# Negative-mode lipid profile of young male C57BL/6J mouse liver (rows 1–226 of 453)

Livers from 8-week-old male C57BL/6J mice on standard chow were homogenised in isopropanol and analysed by reversed-phase LC-MS in negative ionisation mode. This mode detects anionic and ethanolamine phospholipids (PI, PE, PS, PG, PA), cardiolipin, ceramides, glycosphingolipids and free fatty acids. These mice are the young reference group of a liver ageing study.

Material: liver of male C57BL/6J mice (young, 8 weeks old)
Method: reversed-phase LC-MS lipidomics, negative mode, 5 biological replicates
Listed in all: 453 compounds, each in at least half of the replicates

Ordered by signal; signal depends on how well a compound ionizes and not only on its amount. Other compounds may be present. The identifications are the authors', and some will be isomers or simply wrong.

PI 38:4
CL 72:8
PI 38:3
CL 72:7
PE 38:6
PE 38:4
PE 40:6
Cer with a 24:1 acyl chain
CL 70:7
PI 36:4
PE 38:5
PE 36:4
PE 40:7
Cer with a 24:0 acyl chain
PE 34:2
PI 38:5
PS 38:4
Cer with a 22:0 acyl chain
PS 38:1
PG 44:12
PS 40:6
PE 36:2
PS 38:0
CL 74:8
PI 36:3
PS 42:5
PS 38:6
PS 40:1
PE 36:5
PI 34:2
PE 36:3
PG 40:8
PG 36:1
Cer with a 23:0 acyl chain
PI 40:5
PG 40:7
PS 36:1
PG 34:1
CL 76:12
CL 72:6
PI 36:1
PS 40:3
PE 38:7
CL 74:10
PS 42:3
PS 44:5
PG 36:2
PS 40:4
Cer with a 24:2 acyl chain
PS 38:3
PE 40:8
CL 70:6
PE O-36:5
PS 38:2
CL 76:11
PI 40:6
PE O-38:7
MLCL 54:6
Cer with a 23:1 acyl chain
PI 40:4
PS 40:0
CL 70:5
PS 36:4
PG 36:3
PS 40:5
PE 34:1
PE 34:3
PG 34:2
Cer with a 22:1 acyl chain
CL 72:9
LPE 22:6
PE 40:4
PS 38:5
HexCer with a 24:1 acyl chain
PS 40:2
PI 38:6
HexCer with a 22:0 acyl chain
CL 68:6
LPE 16:0
PE 39:6
PI 36:2
PE O-42:7
LPE 18:0
HexCer with a 24:0 acyl chain
CL 68:5
LPI 18:0
PE 39:4
PE 37:4
PS 42:6
Cholesterol sulfate
PE O-40:7
LPE 20:4
PS 42:2
PE 38:3
PE O-38:5
PG 42:10
PG 42:11
PG 36:4
Cer with a 25:0 acyl chain
PE O-40:5
PG 34:0
Cer with a 21:0 acyl chain
PE O-34:2
HexCer with a 23:0 acyl chain
PS 42:4
LPI 20:4
PE 36:1
CL 70:4
PG 38:6
CL 71:7
FA 18:2
PE O-40:8
FA 16:0
PI 36:5
PG 38:4
Cer with a 20:0 acyl chain
PE O-38:6
PS 40:7
PG 42:9
SHexCer 24:2
PG 38:7
PS 44:7
PE O-40:6
PE 35:2
LPE 18:1
FA 18:1
LPE 18:2
CL 68:2
FA 22:6
CL 68:4
PE 37:6
PE 38:2
CL 68:3
FA 18:0
PS 42:1
PE O-36:2
Cer with a 25:1 acyl chain
PG 38:2
PE 38:1
PG 40:9
PE O-36:3
PI 38:2
Cer 18:0;O3/24:1
PG 44:11
PS 44:6
PG 40:6
GM3 16:0
PA 34:2
PE 38:8
PS 36:0
PS 34:2
PS 36:2
CL 71:6
CL 72:5
PE 42:6
LPG 22:6
Cer 18:0;O3/24:0
Cer with a 16:0 acyl chain
PE O-34:3
LPS 24:3
CL 76:10
PE 37:2
PS 42:7
FA 20:4
PE 32:1
PS 44:3
PE 40:9
PS 42:9
PS 36:5
PE 39:7
CL 70:8
PA 38:4
PE 36:6
PS 40:9
PE O-36:6
PS 44:8
CL 73:7
CL 69:6
LPS 22:6
FA 20:5
PE O-38:3
PG 42:8
HexCer 22:0;O
PA 34:1
PE O-36:4
PE 40:5
PE 42:8
CL 69:5
PI 34:3
Cer 18:0;O3/25:2
MLCL 52:5
PG 34:3
PE 42:10
DHCer 22:0
SHexCer 22:1
PS 44:4
DHCer 20:0
PE O-40:4
SHexCer 20:0
PG 36:5
LPS 18:0
Cer with a 26:1 acyl chain
PE 42:5
PE O-38:4
Cer 18:0;O3/22:0
PS 40:8
PE 39:5
CL 71:8
Cer 18:0;O3/24:2
Cer with a 18:0 acyl chain
Cer 18:0;O3/23:0
PI 40:3
FA 16:1
LPE 20:5
PE O-38:2
CL 70:3
HexCer with a 16:0 acyl chain
PE 37:5
HexCer 24:0;O
CL 73:8
CL 66:4
FA 24:1
LPI 16:0
FA 22:5
PG 38:5
FA 18:3

Arachidonoyl-containing PI 38:4 and the tetralinoleoyl cardiolipin CL 72:8 stand out, the latter reflecting the liver's many mitochondria. PG 44:12 has the same composition as di-docosahexaenoyl bis(monoacylglycero)phosphate, a late-endosomal lipid, and the two cannot be told apart by mass alone. Ceramides with very-long chains (24:1, 24:0, 22:0) dominate the sphingolipid signal.